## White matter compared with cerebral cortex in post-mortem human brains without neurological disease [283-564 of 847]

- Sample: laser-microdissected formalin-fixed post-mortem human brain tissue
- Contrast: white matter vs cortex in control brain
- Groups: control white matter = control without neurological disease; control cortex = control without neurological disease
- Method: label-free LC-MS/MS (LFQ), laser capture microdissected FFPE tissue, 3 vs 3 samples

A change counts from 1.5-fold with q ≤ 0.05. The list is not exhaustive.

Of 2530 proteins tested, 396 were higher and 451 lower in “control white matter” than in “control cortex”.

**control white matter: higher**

| gene name | description | fold change | consistent replicates | q |
| --- | --- | --- | --- | --- |
| CBR3 | Carbonyl reductase [NADPH] 3 | 3.7-fold | 3/3 | 0.001 |
| CRYL1 | Lambda-crystallin homolog | 3.7-fold | 3/3 | 0.003 |
| CLIC1 | Chloride intracellular channel protein 1 | 3.7-fold | 3/3 | 0.04 |
| NEFM | Neurofilament medium polypeptide | 3.7-fold | 3/3 | 0.0008 |
| H1-2 | Histone H1.2 | 3.7-fold | 3/3 | 0.0006 |
| TALDO1 | Transaldolase | 3.6-fold | 3/3 | 0.0006 |
| PLSCR3 | Phospholipid scramblase 3 | 3.6-fold | 3/3 | 0.01 |
| APLP1 | Amyloid beta precursor like protein 1 | 3.6-fold | 3/3 | 0.002 |
| GNG5 | Guanine nucleotide-binding protein G(I)/G(S)/G(O) subunit gamma-5 | 3.6-fold | 3/3 | 0.004 |
| NEFL | Neurofilament light polypeptide | 3.6-fold | 3/3 | 0.002 |
| EPN2 | Epsin-2 | 3.5-fold | 3/3 | 0.003 |
| AKR1D1 | Aldo-keto reductase family 1 member D1 | 3.5-fold | 3/3 | 0.02 |
| VAT1 | Synaptic vesicle membrane protein VAT-1 homolog | 3.5-fold | 3/3 | 0.02 |
| HEBP1 | Heme-binding protein 1 | 3.4-fold | 3/3 | 0.003 |
| EPS15 | Epidermal growth factor receptor substrate 15 | 3.4-fold | 3/3 | 0.01 |
| HMGB1/HMGB1P1 | High mobility group protein B1 | 3.4-fold | 3/3 | 0.0006 |
| P2RX7 | P2X purinoceptor 7 | 3.4-fold | 3/3 | 0.003 |
| QDPR | Dihydropteridine reductase | 3.4-fold | 3/3 | 0.002 |
| MYO6 | Unconventional myosin-VI | 3.3-fold | 3/3 | 0.006 |
| INA | Alpha-internexin | 3.3-fold | 3/3 | 0.0008 |
| COTL1 | Coactosin-like protein | 3.3-fold | 3/3 | 0.01 |
| ENDOD1 | Endonuclease domain-containing 1 protein | 3.3-fold | 3/3 | 0.0008 |
| PLS3 | Plastin-3 | 3.3-fold | 3/3 | 0.002 |
| SBDS | Ribosome maturation protein SBDS | 3.3-fold | 3/3 | 0.001 |
| SERPINB6 | Serpin B6 | 3.3-fold | 3/3 | 0.0008 |
| RNH1 | Ribonuclease inhibitor | 3.3-fold | 3/3 | 0.001 |
| HNMT | Histamine N-methyltransferase | 3.3-fold | 3/3 | 0.008 |
| SCD5 | Stearoyl-CoA desaturase 5 | 3.2-fold | 3/3 | 0.006 |
| GNG12 | Guanine nucleotide-binding protein G(I)/G(S)/G(O) subunit gamma-12 | 3.2-fold | 3/3 | 0.0009 |
| SPTLC2/SPTLC3 | Serine palmitoyltransferase 2 | 3.2-fold | 2/2 | 0.02 |
| NDRG1 | Protein NDRG1 | 3.2-fold | 3/3 | 0.01 |
| RNPEP | Aminopeptidase B | 3.2-fold | 3/3 | 0.03 |
| AMDHD2 | N-acetylglucosamine-6-phosphate deacetylase | 3.1-fold | 3/3 | 0.01 |
| QNG1 | Queuosine 5'-phosphate N-glycosylase/hydrolase | 3.1-fold | 3/3 | 0.01 |
| PLXNB2 | Plexin-B2 | 3.1-fold | 3/3 | 0.001 |
| ALDH7A1 | Alpha-aminoadipic semialdehyde dehydrogenase | 3.1-fold | 3/3 | 0.002 |
| GNG7 | Guanine nucleotide-binding protein G(I)/G(S)/G(O) subunit gamma-7 | 3.1-fold | 3/3 | 0.008 |
| DES | Desmin | 3.1-fold | 3/3 | 0.04 |
| C4A | Complement C4-A | 3.1-fold | 3/3 | 0.02 |
| S100A16 | Protein S100-A16 | 3.1-fold | 3/3 | 0.05 |
| MAP6D1 | MAP6 domain-containing protein 1 | 3.1-fold | 3/3 | 0.02 |
| NHERF1 | Na(+)/H(+) exchange regulatory cofactor NHE-RF1 | 3-fold | 3/3 | 0.007 |
| PRKAR1A | cAMP-dependent protein kinase type I-alpha regulatory subunit | 3-fold | 3/3 | 0.0009 |
| CHORDC1 | Cysteine and histidine-rich domain-containing protein 1 | 3-fold | 3/3 | 0.02 |
| ALAD | Delta-aminolevulinic acid dehydratase | 3-fold | 3/3 | 0.002 |
| MSN | Moesin | 3-fold | 3/3 | 0.003 |
| H2BC12L/H2BC4/H2BC12/… | Histone H2B type F-S | 3-fold | 3/3 | 0.001 |
| SNX18 | Sorting nexin-18 | 3-fold | 3/3 | 0.007 |
| SLC44A2 | Choline transporter-like protein 2 | 3-fold | 3/3 | 0.006 |
| GNA13 | Guanine nucleotide-binding protein subunit alpha-13 | 3-fold | 3/3 | 0.002 |
| AHNAK | Neuroblast differentiation-associated protein AHNAK | 3-fold | 3/3 | 0.01 |
| PTP4A2/PTP4A1 | Protein tyrosine phosphatase type IVA 2 | 3-fold | 3/3 | 0.01 |
| PNP | Purine nucleoside phosphorylase | 3-fold | 2/2 | 0.03 |
| H3-3A/H3C15/H3-4/… | Histone H3.3 | 2.9-fold | 3/3 | 0.0007 |
| DPP3 | Dipeptidyl peptidase 3 | 2.9-fold | 3/3 | 0.001 |
| CDC5L | Cell division cycle 5-like protein | 2.9-fold | 2/2 | 0.01 |
| AGT | Angiotensinogen | 2.9-fold | 3/3 | 0.03 |
| CNDP2 | Cytosolic non-specific dipeptidase | 2.9-fold | 3/3 | 0.001 |
| FABP5 | Fatty acid-binding protein 5 | 2.9-fold | 3/3 | 0.02 |
| ANXA5 | Annexin A5 | 2.9-fold | 3/3 | 0.007 |
| NELL2 | Protein kinase C-binding protein NELL2 | 2.9-fold | 3/3 | 0.01 |
| ECHDC1 | Ethylmalonyl-CoA decarboxylase | 2.8-fold | 3/3 | 0.003 |
| SORD | Sorbitol dehydrogenase | 2.8-fold | 3/3 | 0.02 |
| GCA | Grancalcin | 2.8-fold | 3/3 | 0.006 |
| GALK1 | Galactokinase | 2.8-fold | 3/3 | 0.01 |
| LEMD2 | LEM domain-containing protein 2 | 2.8-fold | 3/3 | 0.02 |
| PGM3 | Phosphoacetylglucosamine mutase | 2.8-fold | 3/3 | 0.003 |
| H2AZ2/H2AZ1 | Histone H2A.V | 2.8-fold | 3/3 | 0.01 |
| TLN1 | Talin-1 | 2.7-fold | 3/3 | 0.004 |
| PDE12 | 2',5'-phosphodiesterase 12 | 2.7-fold | 3/3 | 0.03 |
| ITGA6 | Integrin alpha-6 | 2.7-fold | 3/3 | 0.02 |
| DYNC1I2 | Cytoplasmic dynein 1 intermediate chain 2 | 2.7-fold | 3/3 | 0.01 |
| SLC12A2 | Solute carrier family 12 member 2 | 2.7-fold | 3/3 | 0.006 |
| RAP1B/RAP1BL | Ras-related protein Rap-1b | 2.7-fold | 3/3 | 0.01 |
| H2BC11/H2BC21/H2BC3 | Histone H2B type 1-J | 2.6-fold | 3/3 | 0.0008 |
| GCLC | Glutamate--cysteine ligase catalytic subunit | 2.6-fold | 3/3 | 0.005 |
| H1-0 | Histone H1.0 | 2.6-fold | 3/3 | 0.001 |
| WNK1 | Serine/threonine-protein kinase WNK1 | 2.6-fold | 3/3 | 0.03 |
| MVD | Diphosphomevalonate decarboxylase | 2.6-fold | 3/3 | 0.007 |
| BIN1 | Myc box-dependent-interacting protein 1 | 2.6-fold | 3/3 | 0.008 |
| PSAT1 | Phosphoserine aminotransferase | 2.6-fold | 3/3 | 0.02 |
| P2RY12 | P2Y purinoceptor 12 | 2.6-fold | 3/3 | 0.04 |
| ERMP1 | Endoplasmic reticulum metallopeptidase 1 | 2.6-fold | 3/3 | 0.02 |
| LAP3 | Cytosol aminopeptidase | 2.5-fold | 3/3 | 0.04 |
| GAMT | Guanidinoacetate N-methyltransferase | 2.5-fold | 2/2 | 0.04 |
| GRHPR | Glyoxylate reductase/hydroxypyruvate reductase | 2.5-fold | 3/3 | 0.001 |
| B2M | Beta-2-microglobulin | 2.5-fold | 3/3 | 0.04 |
| LHPP | Phospholysine phosphohistidine inorganic pyrophosphate phosphatase | 2.5-fold | 3/3 | 0.01 |
| SNX6 | Sorting nexin-6 | 2.5-fold | 3/3 | 0.007 |
| TWF1 | Twinfilin-1 | 2.5-fold | 3/3 | 0.005 |
| LIN7C | Protein lin-7 homolog C | 2.5-fold | 3/3 | 0.006 |
| HNRNPF | Heterogeneous nuclear ribonucleoprotein F | 2.5-fold | 3/3 | 0.02 |
| RGN | Regucalcin | 2.5-fold | 3/3 | 0.02 |
| BDH2 | Dehydrogenase/reductase SDR family member 6 | 2.5-fold | 3/3 | 0.005 |
| PGLS | 6-phosphogluconolactonase | 2.5-fold | 3/3 | 0.002 |
| BROX | BRO1 domain-containing protein BROX | 2.5-fold | 3/3 | 0.004 |
| RAD23A | UV excision repair protein RAD23 homolog A | 2.5-fold | 3/3 | 0.01 |
| CARHSP1 | Calcium-regulated heat-stable protein 1 | 2.4-fold | 3/3 | 0.01 |
| H1-10 | Histone H1.10 | 2.4-fold | 3/3 | 0.01 |
| LIMCH1 | LIM and calponin homology domains-containing protein 1 | 2.4-fold | 3/3 | 0.008 |
| GDI2 | Rab GDP dissociation inhibitor beta | 2.4-fold | 3/3 | 0.002 |
| H2AC14/H2AC12/H2AJ/… | Histone H2A type 1-J | 2.4-fold | 3/3 | 0.0009 |
| KIF5B | Kinesin-1 heavy chain | 2.4-fold | 3/3 | 0.03 |
| ARF4 | ADP-ribosylation factor 4 | 2.4-fold | 3/3 | 0.01 |
| NHERF2 | Na(+)/H(+) exchange regulatory cofactor NHE-RF2 | 2.4-fold | 3/3 | 0.01 |
| ERLIN2 | Erlin-2 | 2.4-fold | 3/3 | 0.02 |
| S100A8 | Protein S100-A8 | 2.4-fold | 3/3 | 0.04 |
| SLC27A1 | Long-chain fatty acid transport protein 1 | 2.3-fold | 3/3 | 0.02 |
| CAPN2 | Calpain-2 catalytic subunit | 2.3-fold | 3/3 | 0.02 |
| RAB6A | Ras-related protein Rab-6A | 2.3-fold | 3/3 | 0.003 |
| CNTNAP1 | Contactin-associated protein 1 | 2.3-fold | 3/3 | 0.006 |
| ACYP2 | Acylphosphatase-2 | 2.3-fold | 3/3 | 0.006 |
| ELMO1 | Engulfment and cell motility protein 1 | 2.3-fold | 3/3 | 0.03 |
| MYG1 | MYG1 exonuclease | 2.3-fold | 3/3 | 0.01 |
| MIEN1 | Migration and invasion enhancer 1 | 2.3-fold | 3/3 | 0.01 |
| LYPLAL1 | Lysophospholipase-like protein 1 | 2.3-fold | 3/3 | 0.05 |
| AKR7A2 | Aflatoxin B1 aldehyde reductase member 2 | 2.3-fold | 3/3 | 0.01 |
| MECP2 | Methyl-CpG-binding protein 2 | 2.3-fold | 3/3 | 0.03 |
| SIK3 | Serine/threonine-protein kinase SIK3 | 2.3-fold | 3/3 | 0.01 |
| H4C1 | Histone H4 | 2.3-fold | 3/3 | 0.02 |
| PFN1 | Profilin-1 | 2.3-fold | 3/3 | 0.002 |
| SORT1 | Sortilin | 2.3-fold | 3/3 | 0.02 |
| SCARB2 | Lysosome membrane protein 2 | 2.2-fold | 3/3 | 0.03 |
| CORO1B | Coronin-1B | 2.2-fold | 3/3 | 0.004 |
| HADHB | Trifunctional enzyme subunit beta, mitochondrial | 2.2-fold | 3/3 | 0.01 |
| DPYSL5 | Dihydropyrimidinase-related protein 5 | 2.2-fold | 3/3 | 0.003 |
| BOLA2 | BolA-like protein 2 | 2.2-fold | 3/3 | 0.03 |
| COMT | Catechol O-methyltransferase | 2.2-fold | 3/3 | 0.008 |
| PLEC | Plectin | 2.2-fold | 3/3 | 0.005 |
| SEPTIN2 | Septin-2 | 2.2-fold | 3/3 | 0.004 |
| PRDX1 | Peroxiredoxin-1 | 2.2-fold | 3/3 | 0.01 |
| SEPTIN8 | Septin-8 | 2.2-fold | 3/3 | 0.003 |
| CHMP6 | Charged multivesicular body protein 6 | 2.2-fold | 3/3 | 0.008 |
| GNAI2 | Guanine nucleotide-binding protein G(i) subunit alpha-2 | 2.2-fold | 3/3 | 0.009 |
| PTPRD | Receptor-type tyrosine-protein phosphatase delta | 2.2-fold | 3/3 | 0.008 |
| MAPRE1 | Microtubule-associated protein RP/EB family member 1 | 2.2-fold | 3/3 | 0.02 |
| RHOB | Rho-related GTP-binding protein RhoB | 2.2-fold | 3/3 | 0.008 |
| GSTZ1 | Maleylacetoacetate isomerase | 2.1-fold | 3/3 | 0.05 |
| IRGQ | Immunity-related GTPase family Q protein | 2.1-fold | 3/3 | 0.01 |
| LANCL1 | Glutathione S-transferase LANCL1 | 2.1-fold | 3/3 | 0.004 |
| SNX1 | Sorting nexin-1 | 2.1-fold | 3/3 | 0.02 |

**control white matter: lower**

| symbol | protein name | fold change | consistent replicates | q |
| --- | --- | --- | --- | --- |
| ARHGEF7 | Rho guanine nucleotide exchange factor 7 | 3.8-fold | 3/3 | 0.01 |
| TWF2 | Twinfilin-2 | 3.7-fold | 3/3 | 0.03 |
| AP3M2 | AP-3 complex subunit mu-2 | 3.7-fold | 3/3 | 0.007 |
| CAMSAP3 | Calmodulin-regulated spectrin-associated protein 3 | 3.7-fold | 3/3 | 0.04 |
| VPS51 | Vacuolar protein sorting-associated protein 51 homolog | 3.7-fold | 3/3 | 0.004 |
| CPNE5 | Copine-5 | 3.7-fold | 3/3 | 0.04 |
| NCEH1 | Neutral cholesterol ester hydrolase 1 | 3.7-fold | 3/3 | 0.003 |
| ACSL6 | Long-chain-fatty-acid--CoA ligase 6 | 3.7-fold | 3/3 | 0.002 |
| GLS | Glutaminase kidney isoform, mitochondrial | 3.6-fold | 3/3 | 0.0003 |
| LARS1 | Leucine--tRNA ligase, cytoplasmic | 3.6-fold | 3/3 | 0.03 |
| ATP5MF | ATP synthase F(0) complex subunit f, mitochondrial | 3.6-fold | 2/2 | 0.003 |
| PCDH1 | Protocadherin-1 | 3.6-fold | 2/2 | 0.004 |
| IARS1 | Isoleucine--tRNA ligase, cytoplasmic | 3.6-fold | 3/3 | 0.02 |
| VAC14 | Protein VAC14 homolog | 3.6-fold | 2/2 | 0.04 |
| AP3B2 | AP-3 complex subunit beta-2 | 3.5-fold | 3/3 | 0.002 |
| COX6B1 | Cytochrome c oxidase subunit 6B1 | 3.5-fold | 3/3 | 0.003 |
| IBA57 | Iron-sulfur cluster assembly factor IBA57, mitochondrial | 3.5-fold | 3/3 | 0.008 |
| SEPTIN3 | Neuronal-specific septin-3 | 3.4-fold | 3/3 | 0.0004 |
| DNAJB4 | DnaJ homolog subfamily B member 4 | 3.4-fold | 3/3 | 0.02 |
| PDE1B | Dual specificity calcium/calmodulin-dependent 3',5'-cyclic nucleotide phosphodiesterase 1B | 3.4-fold | 3/3 | 0.02 |
| SEPTIN5 | Septin-5 | 3.4-fold | 3/3 | 0.002 |
| LRP1 | Prolow-density lipoprotein receptor-related protein 1 | 3.4-fold | 3/3 | 0.04 |
| TMEM65 | Transmembrane protein 65 | 3.4-fold | 3/3 | 0.006 |
| MTX1 | Metaxin-1 | 3.3-fold | 2/2 | 0.006 |
| CA4 | Carbonic anhydrase 4 | 3.3-fold | 3/3 | 0.03 |
| PHF24 | PHD finger protein 24 | 3.3-fold | 3/3 | 0.007 |
| LINGO1 | Leucine-rich repeat and immunoglobulin-like domain-containing nogo receptor-interacting protein 1 | 3.3-fold | 3/3 | 0.005 |
| ACTN1 | Alpha-actinin-1 | 3.3-fold | 3/3 | 0.0004 |
| MAL2 | Protein MAL2 | 3.3-fold | 3/3 | 0.002 |
| CPE | Carboxypeptidase E | 3.3-fold | 3/3 | 0.007 |
| STXBP5 | Syntaxin-binding protein 5 | 3.3-fold | 3/3 | 0.01 |
| FBXL16 | F-box/LRR-repeat protein 16 | 3.2-fold | 3/3 | 0.008 |
| GDAP1L1 | Ganglioside-induced differentiation-associated protein 1-like 1 | 3.2-fold | 2/2 | 0.003 |
| DPP6 | A-type potassium channel modulatory protein DPP6 | 3.2-fold | 3/3 | 0.0005 |
| MFF | Mitochondrial fission factor | 3.2-fold | 2/2 | 0.01 |
| YARS2 | Tyrosine--tRNA ligase, mitochondrial | 3.2-fold | 2/2 | 0.04 |
| AGK | Acylglycerol kinase, mitochondrial | 3.1-fold | 3/3 | 0.006 |
| ATP2B2 | Plasma membrane calcium-transporting ATPase 2 | 3.1-fold | 3/3 | 0.004 |
| GPHN | Gephyrin | 3.1-fold | 3/3 | 0.009 |
| AUH | Methylglutaconyl-CoA hydratase, mitochondrial | 3.1-fold | 3/3 | 0.0009 |
| VDAC3 | Non-selective voltage-gated ion channel VDAC3 | 3.1-fold | 3/3 | 0.007 |
| GDAP1 | Ganglioside-induced differentiation-associated protein 1 | 3.1-fold | 3/3 | 0.007 |
| PREPL | Prolyl endopeptidase-like | 3.1-fold | 3/3 | 0.002 |
| PDK2 | [Pyruvate dehydrogenase (acetyl-transferring)] kinase isozyme 2, mitochondrial | 3-fold | 3/3 | 0.006 |
| HTT | Huntingtin | 3-fold | 2/2 | 0.03 |
| MGST3 | Glutathione S-transferase 3, mitochondrial | 3-fold | 2/2 | 0.007 |
| CTBP1 | C-terminal-binding protein 1 | 3-fold | 2/2 | 0.003 |
| DLG3 | Disks large homolog 3 | 3-fold | 3/3 | 0.007 |
| GPM6A | Neuronal membrane glycoprotein M6-a | 3-fold | 3/3 | 0.001 |
| ATP5PD | ATP synthase peripheral stalk subunit d, mitochondrial | 3-fold | 3/3 | 0.002 |
| L2HGDH | L-2-hydroxyglutarate dehydrogenase, mitochondrial | 3-fold | 2/2 | 0.03 |
| PRKAR2B | cAMP-dependent protein kinase type II-beta regulatory subunit | 3-fold | 3/3 | 0.0007 |
| NDUFS2 | NADH dehydrogenase [ubiquinone] iron-sulfur protein 2, mitochondrial | 3-fold | 3/3 | 0.001 |
| TECPR1 | Tectonin beta-propeller repeat-containing protein 1 | 2.9-fold | 2/2 | 0.04 |
| SLC1A3/SLC1A6 | Excitatory amino acid transporter 1 | 2.9-fold | 3/3 | 0.003 |
| NDUFS3 | NADH dehydrogenase [ubiquinone] iron-sulfur protein 3, mitochondrial | 2.9-fold | 3/3 | 0.01 |
| SLC6A11 | Sodium- and chloride-dependent GABA transporter 3 | 2.9-fold | 2/2 | 0.02 |
| TMEM30A | Cell cycle control protein 50A | 2.9-fold | 3/3 | 0.04 |
| VPS52 | Vacuolar protein sorting-associated protein 52 homolog | 2.9-fold | 3/3 | 0.02 |
| SLC2A3/SLC2A14 | Solute carrier family 2, facilitated glucose transporter member 3 | 2.9-fold | 3/3 | 0.001 |
| SLC8A2 | Sodium/calcium exchanger 2 | 2.9-fold | 3/3 | 0.002 |
| PPFIA3 | Liprin-alpha-3 | 2.9-fold | 3/3 | 0.003 |
| VPS45 | Vacuolar protein sorting-associated protein 45 | 2.8-fold | 3/3 | 0.005 |
| ACOT9 | Acyl-coenzyme A thioesterase 9, mitochondrial | 2.8-fold | 3/3 | 0.004 |
| SLC25A12 | Electrogenic aspartate/glutamate antiporter SLC25A12, mitochondrial | 2.8-fold | 3/3 | 0.0009 |
| ARHGAP35 | Rho GTPase-activating protein 35 | 2.8-fold | 3/3 | 0.02 |
| CKMT1A | Creatine kinase U-type, mitochondrial | 2.8-fold | 3/3 | 0.002 |
| WDR13 | WD repeat-containing protein 13 | 2.8-fold | 3/3 | 0.004 |
| SLC25A22 | Mitochondrial glutamate carrier 1 | 2.8-fold | 3/3 | 0.003 |
| PRKACA | cAMP-dependent protein kinase catalytic subunit alpha | 2.8-fold | 2/2 | 0.01 |
| PITPNM3 | Membrane-associated phosphatidylinositol transfer protein 3 | 2.8-fold | 2/2 | 0.03 |
| UQCR10 | Cytochrome b-c1 complex subunit 9 | 2.8-fold | 2/2 | 0.01 |
| PTGES2 | Prostaglandin E synthase 2 | 2.8-fold | 3/3 | 0.02 |
| PIP5K1C | Phosphatidylinositol 4-phosphate 5-kinase type-1 gamma | 2.8-fold | 3/3 | 0.005 |
| GLUL | Glutamine synthetase | 2.8-fold | 3/3 | 0.01 |
| SLC25A4 | ADP/ATP translocase 1 | 2.8-fold | 3/3 | 0.02 |
| NDUFB7 | NADH dehydrogenase [ubiquinone] 1 beta subcomplex subunit 7 | 2.8-fold | 3/3 | 0.01 |
| MT-ND4 | NADH-ubiquinone oxidoreductase chain 4 | 2.8-fold | 3/3 | 0.01 |
| NDUFA7 | NADH dehydrogenase [ubiquinone] 1 alpha subcomplex subunit 7 | 2.8-fold | 3/3 | 0.01 |
| NDUFB9 | NADH dehydrogenase [ubiquinone] 1 beta subcomplex subunit 9 | 2.8-fold | 3/3 | 0.002 |
| CLVS2 | Clavesin-2 | 2.7-fold | 3/3 | 0.02 |
| NDUFA9 | NADH dehydrogenase [ubiquinone] 1 alpha subcomplex subunit 9, mitochondrial | 2.7-fold | 3/3 | 0.002 |
| NDUFB6 | NADH dehydrogenase [ubiquinone] 1 beta subcomplex subunit 6 | 2.7-fold | 3/3 | 0.002 |
| LIN7B | Protein lin-7 homolog B | 2.7-fold | 3/3 | 0.04 |
| NDUFS7 | NADH dehydrogenase [ubiquinone] iron-sulfur protein 7, mitochondrial | 2.7-fold | 3/3 | 0.006 |
| PRR36 | Proline-rich protein 36 | 2.7-fold | 3/3 | 0.03 |
| NDUFB5 | NADH dehydrogenase [ubiquinone] 1 beta subcomplex subunit 5, mitochondrial | 2.7-fold | 3/3 | 0.002 |
| ATP2A2 | Sarcoplasmic/endoplasmic reticulum calcium ATPase 2 | 2.7-fold | 3/3 | 0.002 |
| NDUFA13 | NADH dehydrogenase [ubiquinone] 1 alpha subcomplex subunit 13 | 2.7-fold | 3/3 | 0.003 |
| ATP5PB | ATP synthase peripheral stalk subunit b, mitochondrial | 2.7-fold | 3/3 | 0.0009 |
| CYC1 | Cytochrome c1, heme protein, mitochondrial | 2.6-fold | 3/3 | 0.05 |
| ABAT | 4-aminobutyrate aminotransferase, mitochondrial | 2.6-fold | 3/3 | 0.003 |
| NEGR1 | Neuronal growth regulator 1 | 2.6-fold | 3/3 | 0.005 |
| COX5A | Cytochrome c oxidase subunit 5A, mitochondrial | 2.6-fold | 3/3 | 0.001 |
| KGD4 | Alpha-ketoglutarate dehydrogenase component 4 | 2.6-fold | 3/3 | 0.01 |
| PDK3 | [Pyruvate dehydrogenase (acetyl-transferring)] kinase isozyme 3, mitochondrial | 2.6-fold | 3/3 | 0.01 |
| AFG3L2 | Mitochondrial inner membrane m-AAA protease component AFG3L2 | 2.6-fold | 3/3 | 0.007 |
| NDUFS5 | NADH dehydrogenase [ubiquinone] iron-sulfur protein 5 | 2.6-fold | 3/3 | 0.002 |
| GNG2 | Guanine nucleotide-binding protein G(I)/G(S)/G(O) subunit gamma-2 | 2.6-fold | 3/3 | 0.04 |
| STOML2 | Stomatin-like protein 2, mitochondrial | 2.6-fold | 3/3 | 0.02 |
| ACSF3 | Malonate--CoA ligase ACSF3, mitochondrial | 2.6-fold | 3/3 | 0.008 |
| ATP5F1EP2/ATP5F1E | ATP synthase subunit epsilon-like protein, mitochondrial | 2.6-fold | 3/3 | 0.02 |
| NDUFA10 | NADH dehydrogenase [ubiquinone] 1 alpha subcomplex subunit 10, mitochondrial | 2.5-fold | 3/3 | 0.02 |
| EXOC2 | Exocyst complex component 2 | 2.5-fold | 3/3 | 0.02 |
| AFDN | Afadin | 2.5-fold | 3/3 | 0.02 |
| ATP5PO | ATP synthase peripheral stalk subunit OSCP, mitochondrial | 2.5-fold | 3/3 | 0.0007 |
| NFS1 | Cysteine desulfurase | 2.5-fold | 3/3 | 0.005 |
| CYCS | Cytochrome c | 2.5-fold | 3/3 | 0.006 |
| MT-ND5 | NADH-ubiquinone oxidoreductase chain 5 | 2.5-fold | 2/2 | 0.01 |
| OGDH | 2-oxoglutarate dehydrogenase complex component E1 | 2.5-fold | 3/3 | 0.002 |
| BDH1 | D-beta-hydroxybutyrate dehydrogenase, mitochondrial | 2.5-fold | 3/3 | 0.02 |
| NDUFV1 | NADH dehydrogenase [ubiquinone] flavoprotein 1, mitochondrial | 2.5-fold | 3/3 | 0.002 |
| ATP5F1B | ATP synthase F(1) complex subunit beta, mitochondrial | 2.5-fold | 3/3 | 0.001 |
| OCIAD1 | OCIA domain-containing protein 1 | 2.5-fold | 3/3 | 0.007 |
| HYCC2 | Hyccin 2 | 2.5-fold | 3/3 | 0.02 |
| CISD1 | CDGSH iron-sulfur domain-containing protein 1 | 2.4-fold | 3/3 | 0.006 |
| SH3GL2 | Endophilin-A1 | 2.4-fold | 3/3 | 0.001 |
| RAC3 | Ras-related C3 botulinum toxin substrate 3 | 2.4-fold | 3/3 | 0.02 |
| UQCRC2 | Cytochrome b-c1 complex subunit 2, mitochondrial | 2.4-fold | 3/3 | 0.001 |
| NDUFV2 | NADH dehydrogenase [ubiquinone] flavoprotein 2, mitochondrial | 2.4-fold | 3/3 | 0.02 |
| ATP2B4 | Plasma membrane calcium-transporting ATPase 4 | 2.4-fold | 3/3 | 0.009 |
| CELF2/CELF1 | CUGBP Elav-like family member 2 | 2.4-fold | 3/3 | 0.03 |
| DTNA/DTNB | Dystrobrevin alpha | 2.4-fold | 3/3 | 0.05 |
| TOMM20 | Mitochondrial import receptor subunit TOM20 homolog | 2.4-fold | 3/3 | 0.02 |
| STX1A | Syntaxin-1A | 2.4-fold | 3/3 | 0.01 |
| HK1 | Hexokinase-1 | 2.4-fold | 3/3 | 0.002 |
| HSDL1 | Inactive hydroxysteroid dehydrogenase-like protein 1 | 2.4-fold | 3/3 | 0.01 |
| RAB12 | Ras-related protein Rab-12 | 2.4-fold | 3/3 | 0.01 |
| TUSC2 | Tumor suppressor candidate 2 | 2.4-fold | 3/3 | 0.01 |
| PRKAR2A | cAMP-dependent protein kinase type II-alpha regulatory subunit | 2.4-fold | 3/3 | 0.008 |
| FLOT2 | Flotillin-2 | 2.4-fold | 3/3 | 0.01 |
| FAM81A | Protein FAM81A | 2.4-fold | 2/2 | 0.02 |
| SNAP91 | Clathrin coat assembly protein AP180 | 2.3-fold | 3/3 | 0.001 |
| DCLK2 | Serine/threonine-protein kinase DCLK2 | 2.3-fold | 3/3 | 0.04 |
| STX1B | Syntaxin-1B | 2.3-fold | 3/3 | 0.002 |
| ATP5MG | ATP synthase F(0) complex subunit g, mitochondrial | 2.3-fold | 3/3 | 0.02 |
| SCO1 | Protein SCO1 homolog, mitochondrial | 2.3-fold | 2/2 | 0.02 |
| NDUFS6 | NADH dehydrogenase [ubiquinone] iron-sulfur protein 6, mitochondrial | 2.3-fold | 3/3 | 0.03 |
| ATP5F1A | ATP synthase F(1) complex subunit alpha, mitochondrial | 2.3-fold | 3/3 | 0.0009 |
| NDUFA2 | NADH dehydrogenase [ubiquinone] 1 alpha subcomplex subunit 2 | 2.3-fold | 3/3 | 0.004 |
| USP7 | Ubiquitin carboxyl-terminal hydrolase 7 | 2.3-fold | 3/3 | 0.02 |